Dmel\CG34176 (Uncharacterized protein) in Drosophila melanogaster

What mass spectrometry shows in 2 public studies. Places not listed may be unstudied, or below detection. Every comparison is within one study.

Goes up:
- heterozygous tim14 mutation vs mtDNA mutator alone [whole third instar Drosophila melanogaster larvae]: 2.9-fold (n=4)

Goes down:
- P. entomophila infection (6 h) vs uninfected [dissected guts of adult male Drosophila melanogaster]: 2.6-fold (n=5)
- P. entomophila infection (16 h) vs uninfected [dissected guts of adult male Drosophila melanogaster]: 3.8-fold (n=5)
- P. entomophila infection (16 h) vs uninfected [dissected guts of adult female Drosophila melanogaster]: 3.8-fold (n=5)